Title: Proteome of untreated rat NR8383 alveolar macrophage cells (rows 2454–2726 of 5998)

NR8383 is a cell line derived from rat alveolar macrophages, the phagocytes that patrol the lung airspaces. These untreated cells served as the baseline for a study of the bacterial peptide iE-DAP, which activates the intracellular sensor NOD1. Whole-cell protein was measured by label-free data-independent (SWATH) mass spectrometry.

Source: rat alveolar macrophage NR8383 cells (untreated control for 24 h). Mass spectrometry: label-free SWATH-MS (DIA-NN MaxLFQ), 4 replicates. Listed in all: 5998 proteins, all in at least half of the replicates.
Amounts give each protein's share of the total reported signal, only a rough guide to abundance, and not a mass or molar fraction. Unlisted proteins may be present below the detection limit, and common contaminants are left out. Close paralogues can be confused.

2454. Bin1, Myc box-dependent-interacting protein 1	54 ppm
2455. Grpel1, GrpE protein homolog 1, mitochondrial	54 ppm
2456. Atad1, Outer mitochondrial transmembrane helix translocase	54 ppm
2457. Mrpl11, Large ribosomal subunit protein uL11m	54 ppm
2458. Trappc11, Trafficking protein particle complex subunit 11	54 ppm
2459. Ggh, Gamma-glutamyl hydrolase	54 ppm
2460. Babam2, BRISC and BRCA1-A complex member 2	54 ppm
2461. Golph3, Golgi phosphoprotein 3	54 ppm
2462. Rprd1b, Regulation of nuclear pre-mRNA domain-containing protein	54 ppm
2463. Fmr1, Fragile X messenger ribonucleoprotein 1	54 ppm
2464. Smarcb1, SWI/SNF-related matrix-associated actin-dependent regulator of chromatin subfamily B member 1	54 ppm
2465. Wdr77, Methylosome protein WDR77	54 ppm
2466. Tatdn2, TatD DNase domain containing 2	53 ppm
2467. Ddhd1, DDHD domain containing 1	53 ppm
2468. Ttn, Titin	53 ppm
2469. Gmip, Gem-interacting protein	53 ppm
2470. Pex14, Peroxisomal membrane protein PEX14	53 ppm
2471. Ptpn1, Tyrosine-protein phosphatase non-receptor type 1	53 ppm
2472. Osgep, tRNA N6-adenosine threonylcarbamoyltransferase	53 ppm
2473. Bmp2k, BMP-2 inducible kinase	53 ppm
2474. Kif2a, Kinesin-like protein KIF2A	53 ppm
2475. Nup153, Nuclear pore complex protein Nup153	53 ppm
2476. Lsm6, LSM6 homolog, U6 small nuclear RNA and mRNA degradation associated	53 ppm
2477. Mrpl39, Mitochondrial ribosomal protein L39	53 ppm
2478. Kctd4, Potassium channel tetramerization domain containing 4	53 ppm
2479. Traf3ip3, TRAF3 interacting protein 3	53 ppm
2480. Yes1, Tyrosine-protein kinase Yes	53 ppm
2481. Fam136a, Protein FAM136A	53 ppm
2482. Tiprl, TIP41-like protein	53 ppm
2483. Usp19, Ubiquitin carboxyl-terminal hydrolase 19	53 ppm
2484. Nup160, Nucleoporin 160	53 ppm
2485. Atp5pd, ATP synthase peripheral stalk subunit d, mitochondrial	53 ppm
2486. Abhd16a, Phosphatidylserine lipase ABHD16A	53 ppm
2487. Tlr2, Toll-like receptor 2	53 ppm
2488. Atp5mk, ATP synthase F(0) complex subunit k, mitochondrial	53 ppm
2489. Ccdc92, Coiled-coil domain containing 92	53 ppm
2490. Mtmr6, Phosphatidylinositol-3,5-bisphosphate 3-phosphatase MTMR6	53 ppm
2491. Tsr2, Pre-rRNA-processing protein TSR2 homolog	53 ppm
2492. Wdr82, WD repeat domain 82	53 ppm
2493. Ric8a, Chaperone Ric-8A	53 ppm
2494. Bicd2, BICD cargo adaptor 2	53 ppm
2495. Plgrkt, Plasminogen receptor (KT)	53 ppm
2496. Psph, Phosphoserine phosphatase	53 ppm
2497. Scamp4, Secretory carrier-associated membrane protein 4	53 ppm
2498. Wdfy4, WDFY family member 4	53 ppm
2499. Srpk2, SRSF protein kinase 2	53 ppm
2500. Yme1l1, ATP-dependent zinc metalloprotease YME1L1	52 ppm
2501. Dcaf5, DDB1 and CUL4 associated factor 5	52 ppm
2502. Fnta, Protein farnesyltransferase/geranylgeranyltransferase type-1 subunit alpha	52 ppm
2503. Rilpl2, RILP-like protein 2	52 ppm
2504. ENSRNOG00000063117, Nucleic acid binding protein	52 ppm
2505. Sf3b4, Splicing factor 3B subunit 4	52 ppm
2506. LOC102556096, Pyrin domain-containing protein 3-like	52 ppm
2507. Dok2, Docking protein 2	52 ppm
2508. Ube3c, HECT-type E3 ubiquitin transferase	52 ppm
2509. Anapc4, Anaphase-promoting complex subunit 4	52 ppm
2510. Dnajc2, DnaJ homolog subfamily C member 2	52 ppm
2511. Pter, N-acetyltaurine hydrolase	52 ppm
2512. Coq9, Ubiquinone biosynthesis protein COQ9, mitochondrial	52 ppm
2513. Shc1, SHC-transforming protein 1	52 ppm
2514. Mrpl2, Large ribosomal subunit protein uL2m	52 ppm
2515. Vti1a, Vesicle transport through interaction with t-SNAREs homolog 1A	52 ppm
2516. Rer1, Protein RER1	52 ppm
2517. Wdr7, WD repeat-containing protein 7	52 ppm
2518. Strn4, Striatin 4	52 ppm
2519. Ppp4c, Serine/threonine-protein phosphatase 4 catalytic subunit	52 ppm
2520. Bnip3l, BCL2 interacting protein 3 like	52 ppm
2521. Ndufs3, NADH dehydrogenase [ubiquinone] iron-sulfur protein 3, mitochondrial	52 ppm
2522. Rdh11, Retinol dehydrogenase 11	52 ppm
2523. Vcpip1, Deubiquitinating protein VCPIP1	52 ppm
2524. Zfp638, Zinc finger protein 638	52 ppm
2525. Mettl13, EEF1A lysine and N-terminal methyltransferase	52 ppm
2526. Birc6, Baculoviral IAP repeat-containing 6	52 ppm
2527. Tmem33, Transmembrane protein 33	52 ppm
2528. Arap1, ArfGAP with RhoGAP domain, ankyrin repeat and PH domain 1	52 ppm
2529. Prkaca, cAMP-dependent protein kinase catalytic subunit alpha	52 ppm
2530. Zc3h14, Zinc finger CCCH domain-containing protein 14	52 ppm
2531. Nup54, Nuclear pore complex protein Nup54	52 ppm
2532. Cfp, Complement factor properdin	51 ppm
2533. Skic2, Ski2 like RNA helicase	51 ppm
2534. Tigar, TP53 induced glycolysis regulatory phosphatase	51 ppm
2535. Hbs1l, HBS1-like protein	51 ppm
2536. Acad8, Acyl-CoA dehydrogenase family, member 8	51 ppm
2537. Prc1, Protein regulator of cytokinesis 1	51 ppm
2538. Rab13, Ras-related protein Rab-13	51 ppm
2539. Irag2, Inositol 1,4,5-triphosphate receptor associated 2	51 ppm
2540. Rab29, Ras-related protein Rab-7L1	51 ppm
2541. Nup37, Nucleoporin 37	51 ppm
2542. Rabggta, Geranylgeranyl transferase type-2 subunit alpha	51 ppm
2543. Hint3, Adenosine 5'-monophosphoramidase HINT3	51 ppm
2544. Krt8, Keratin, type II cytoskeletal 8	51 ppm
2545. Kif13b, Kinesin family member 13B	51 ppm
2546. Cyp51a1, Lanosterol 14-alpha demethylase	51 ppm
2547. Ppial4g, Peptidyl-prolyl cis-trans isomerase	51 ppm
2548. Cstf1, Cleavage stimulation factor subunit 1	51 ppm
2549. Mrto4, Ribosome assembly factor mrt4	51 ppm
2550. Sptlc1, Serine palmitoyltransferase 1	51 ppm
2551. Nmral1, NmrA-like family domain-containing protein 1	51 ppm
2552. Stk4, non-specific serine/threonine protein kinase	51 ppm
2553. RGD1561149, Similar to mKIAA1522 protein	51 ppm
2554. Mrpl15, Large ribosomal subunit protein uL15m	51 ppm
2555. Paox, Polyamine oxidase	51 ppm
2556. Csnk1a1, Casein kinase I isoform alpha	51 ppm
2557. Cog8, Conserved oligomeric Golgi complex subunit 8	51 ppm
2558. Dmxl1, Dmx-like 1	51 ppm
2559. Ngly1, Peptide-N(4)-(N-acetyl-beta-glucosaminyl)asparagine amidase	51 ppm
2560. Ube4b, Ubiquitin conjugation factor E4	51 ppm
2561. Tmem160, Transmembrane protein 160	51 ppm
2562. Hdac6, Histone deacetylase 6	50 ppm
2563. Pus7, Pseudouridine synthase 7	50 ppm
2564. Nif3l1, NIF3-like protein 1	50 ppm
2565. Tmem30a, Cell cycle control protein 50A	50 ppm
2566. Ppa2, inorganic diphosphatase	50 ppm
2567. Mrpl21, Mitochondrial ribosomal protein L21	50 ppm
2568. Trmt6, tRNA (adenine(58)-N(1))-methyltransferase non-catalytic subunit TRM6	50 ppm
2569. Mark2, Serine/threonine-protein kinase MARK2	50 ppm
2570. Pex19, Peroxisomal biogenesis factor 19	50 ppm
2571. Parl, Presenilin-associated rhomboid-like protein, mitochondrial	50 ppm
2572. Nrp1, Neuropilin-1	50 ppm
2573. Pin4, Peptidyl-prolyl cis-trans isomerase	50 ppm
2574. Pdpk1, 3-phosphoinositide-dependent protein kinase 1	50 ppm
2575. Aup1, Lipid droplet-regulating VLDL assembly factor AUP1	50 ppm
2576. Txlna, Taxilin alpha	50 ppm
2577. Atp5me, ATP synthase F(0) complex subunit e, mitochondrial	50 ppm
2578. Gdf15, Growth/differentiation factor 15	50 ppm
2579. Rabggtb, Geranylgeranyl transferase type-2 subunit beta	50 ppm
2580. Gab2, GRB2-associated-binding protein 2	50 ppm
2581. Arid1a, AT-rich interaction domain 1A	50 ppm
2582. Gbp7, Similar to guanylate binding protein family, member 6	50 ppm
2583. Cmtm6, CKLF-like MARVEL transmembrane domain containing 6	50 ppm
2584. Ptgr3, Zinc binding alcohol dehydrogenase, domain containing 2	50 ppm
2585. Pds5a, Sister chromatid cohesion protein PDS5 homolog A	50 ppm
2586. Filip1l, Filamin A interacting protein 1-like	50 ppm
2587. Thtpa, Thiamine-triphosphatase	50 ppm
2588. Adi1, Acireductone dioxygenase	50 ppm
2589. Tbcc, Tubulin folding cofactor C	50 ppm
2590. Nudt9, ADP-ribose pyrophosphatase, mitochondrial	50 ppm
2591. Gpatch8, G patch domain containing 8	50 ppm
2592. Arl11, ADP-ribosylation factor-like protein 11	49 ppm
2593. Frmd8, FERM domain-containing protein 8	49 ppm
2594. Mthfs, 5-formyltetrahydrofolate cyclo-ligase	49 ppm
2595. Ube3a, Ubiquitin-protein ligase E3A	49 ppm
2596. Homer3, Homer protein homolog 3	49 ppm
2597. Far1, Fatty acyl-CoA reductase 1	49 ppm
2598. Mettl26, Methyltransferase-like 26	49 ppm
2599. Rab33b, RAB33B, member RAS oncogene family	49 ppm
2600. Nol6, Nucleolar protein 6	49 ppm
2601. Pcyt2, Ethanolamine-phosphate cytidylyltransferase	49 ppm
2602. Exoc6, Exocyst complex component 6	49 ppm
2603. Mrps9, Mitochondrial ribosomal protein S9	49 ppm
2604. Ptpn11, Tyrosine-protein phosphatase non-receptor type 11	49 ppm
2605. Akt1, RAC-alpha serine/threonine-protein kinase	49 ppm
2606. Rab38, Ras-related protein Rab	49 ppm
2607. Slc2a1, Solute carrier family 2, facilitated glucose transporter member 1	49 ppm
2608. Kyat3, Kynurenine--oxoglutarate transaminase 3	49 ppm
2609. Nostrin, Nostrin	49 ppm
2610. Ly75, Lymphocyte antigen 75	49 ppm
2611. Cwf19l1, CWF19 like cell cycle control factor 1	49 ppm
2612. Gtf2a2, Transcription initiation factor IIA subunit 2	49 ppm
2613. Ripk1, Receptor interacting serine/threonine kinase 1	49 ppm
2614. Chordc1, Cysteine and histidine-rich domain-containing protein 1	49 ppm
2615. Erbin, Erbb2 interacting protein	49 ppm
2616. Commd5, COMM domain-containing protein 5	49 ppm
2617. Arhgap10, Rho GTPase activating protein 10	49 ppm
2618. Srpk1, SRSF protein kinase 1	49 ppm
2619. Chkb, Choline/ethanolamine kinase	49 ppm
2620. Dtx3l, E3 ubiquitin-protein ligase	49 ppm
2621. Oas3, 2'-5'-oligoadenylate synthase 3	48 ppm
2622. Tbcd, Tubulin-specific chaperone D	48 ppm
2623. Clasp2, CLIP-associating protein 2	48 ppm
2624. Gopc, Golgi associated PDZ and coiled-coil motif containing	48 ppm
2625. Golga5, Golgin subfamily A member 5	48 ppm
2626. Kif16b, Kinesin family member 16B	48 ppm
2627. Dap3, Small ribosomal subunit protein mS29	48 ppm
2628. Wdr5, WD repeat-containing protein 5	48 ppm
2629. Lancl2, LanC lantibiotic synthetase component C-like 2 (Bacterial)	48 ppm
2630. Hycc1, Family with sequence similarity 126, member A	48 ppm
2631. Lage3, Uncharacterized protein	48 ppm
2632. Pnpt1, polyribonucleotide nucleotidyltransferase	48 ppm
2633. Wdr81, WD repeat-containing protein 81	48 ppm
2634. Rab3gap2, Rab3 GTPase-activating protein non-catalytic subunit	48 ppm
2635. Ppp5c, Serine/threonine-protein phosphatase 5	48 ppm
2636. Tbrg4, FAST kinase domain-containing protein 4	48 ppm
2637. Faf1, FAS-associated factor 1	48 ppm
2638. Dnajb6, DnaJ homolog subfamily B member 6	48 ppm
2639. Epb41, Protein 4.1	48 ppm
2640. LOC103690609, NADH dehydrogenase [ubiquinone] 1 beta subcomplex subunit 3	48 ppm
2641. Elob, Elongin-B	48 ppm
2642. Btaf1, B-TFIID TATA-box binding protein associated factor 1	48 ppm
2643. Guk1, guanylate kinase	48 ppm
2644. Pacs2, Phosphofurin acidic cluster sorting protein 2	48 ppm
2645. Ckap5, Cytoskeleton associated protein 5	48 ppm
2646. Wdr18, WD repeat-containing protein 18	48 ppm
2647. Tnip3, TNFAIP3 interacting protein 3	48 ppm
2648. Als2, Alsin	48 ppm
2649. Actr10, Actin related protein 10	48 ppm
2650. Osbpl9, Oxysterol-binding protein	48 ppm
2651. Cux1, Homeobox protein cut-like 1	48 ppm
2652. Mad2l1, Mitotic arrest deficient 2 like 1	48 ppm
2653. Ergic2, Endoplasmic reticulum-Golgi intermediate compartment protein	47 ppm
2654. Ppp6r3, Protein phosphatase 6, regulatory subunit 3	47 ppm
2655. Rbm27, RNA binding motif protein 27	47 ppm
2656. Rassf4, Ras association domain-containing protein 4	47 ppm
2657. Slc38a2, Sodium-coupled neutral amino acid symporter 2	47 ppm
2658. Nat1, Arylamine N-acetyltransferase 1	47 ppm
2659. Urod, Uroporphyrinogen decarboxylase	47 ppm
2660. Atp9b, Probable phospholipid-transporting ATPase IIB	47 ppm
2661. Rp2, Protein XRP2	47 ppm
2662. LOC690000, Similar to CG3740-PA	47 ppm
2663. Fam98b, Protein FAM98B	47 ppm
2664. Plekhb2, Pleckstrin homology domain containing B2	47 ppm
2665. Iscu, Iron-sulfur cluster assembly enzyme	47 ppm
2666. Stag2, Cohesin subunit SA	47 ppm
2667. Rrp9, Ribosomal RNA processing 9, U3 small nucleolar RNA binding protein	47 ppm
2668. Ddx10, ATP-dependent RNA helicase	47 ppm
2669. Hdgfl2, Hepatoma-derived growth factor-related protein 2	47 ppm
2670. Ybx1, Y-box-binding protein 1	47 ppm
2671. Cpsf3, Cleavage and polyadenylation specific factor 3	47 ppm
2672. Plbd1, Phospholipase B-like 1	47 ppm
2673. Arhgap4, Rho GTPase activating protein 4	47 ppm
2674. Stxbp3, Syntaxin binding protein 3	47 ppm
2675. Eif3j, Eukaryotic translation initiation factor 3 subunit J	47 ppm
2676. Dcxr, L-xylulose reductase	47 ppm
2677. Mrpl44, Large ribosomal subunit protein mL44	47 ppm
2678. Tbc1d13, TBC1 domain family, member 13	47 ppm
2679. Kcnn3, Small conductance calcium-activated potassium channel protein 3	46 ppm
2680. Nhlrc2, NHL repeat containing 2	46 ppm
2681. Ifit2, Interferon-induced protein with tetratricopeptide repeats 2	46 ppm
2682. Ptms, Parathymosin	46 ppm
2683. ENSRNOG00000068905, Glyceraldehyde 3-phosphate dehydrogenase NAD(P) binding domain-containing protein	46 ppm
2684. Usp24, ubiquitinyl hydrolase 1	46 ppm
2685. Cux1-ps1, Protein CASP	46 ppm
2686. Timm17b, Translocase of inner mitochondrial membrane 17b	46 ppm
2687. Txndc9, Thioredoxin domain-containing protein 9	46 ppm
2688. Faim, Fas apoptotic inhibitory molecule 1	46 ppm
2689. Cog4, Conserved oligomeric Golgi complex subunit 4	46 ppm
2690. Mrpl37, Large ribosomal subunit protein mL37	46 ppm
2691. Arfgap1, ADP-ribosylation factor GTPase-activating protein 1	46 ppm
2692. Lrrfip1, Leucine-rich repeat flightless-interacting protein 1	46 ppm
2693. Mrps2, Mitochondrial ribosomal protein S2	46 ppm
2694. Ndufa5, NADH dehydrogenase [ubiquinone] 1 alpha subcomplex subunit 5	46 ppm
2695. Mroh1, Maestro heat-like repeat family member 1	46 ppm
2696. Tpd52l2, Tumor protein D54	46 ppm
2697. Cwc22, CWC22 spliceosome associated protein homolog	46 ppm
2698. Tfrc, Transferrin receptor protein 1	46 ppm
2699. Pag1, Phosphoprotein associated with glycosphingolipid-enriched microdomains 1	46 ppm
2700. Acot7, Cytosolic acyl coenzyme A thioester hydrolase	46 ppm
2701. Rbbp9, Serine hydrolase RBBP9	46 ppm
2702. Unc119b, Malectin	46 ppm
2703. LOC103690794, Nascent polypeptide-associated complex subunit alpha, muscle-specific form-like	46 ppm
2704. Hsdl1, Inactive hydroxysteroid dehydrogenase-like protein 1	46 ppm
2705. Utp14a, UTP14A small subunit processome component	46 ppm
2706. Wipi2, WD repeat domain phosphoinositide-interacting protein 2	46 ppm
2707. Poglut1, Protein O-glucosyltransferase 1	46 ppm
2708. ENSRNOG00000069813, Guanine nucleotide-binding protein G(I)/G(S)/G(T) subunit beta-1	46 ppm
2709. Dip2b, Disco-interacting protein 2 homolog B	46 ppm
2710. Slc31a1, High affinity copper uptake protein 1	46 ppm
2711. Acot8, Acyl-coenzyme A thioesterase 8	46 ppm
2712. Thoc1, THO complex subunit 1	46 ppm
2713. Pspc1, Paraspeckle component 1	46 ppm
2714. Tm6sf1, Transmembrane 6 superfamily member 1	46 ppm
2715. Mrpl4, Mitochondrial ribosomal protein L4	46 ppm
2716. Pip4k2c, Phosphatidylinositol 5-phosphate 4-kinase type-2 gamma	46 ppm
2717. Chpt1, Cholinephosphotransferase 1	46 ppm
2718. Stk3, Serine/threonine-protein kinase 3	46 ppm
2719. Cd81, CD81 antigen	46 ppm
2720. Ccnk, Ccnk protein	46 ppm
2721. Exosc10, Exosome complex component 10	46 ppm
2722. Elp3, Elongator complex protein 3	45 ppm
2723. Wdr46, WD repeat domain 46	45 ppm
2724. Ssh2, protein-serine/threonine phosphatase	45 ppm
2725. Mapkapk2, non-specific serine/threonine protein kinase	45 ppm
2726. Coa7, Cytochrome c oxidase assembly factor 7	45 ppm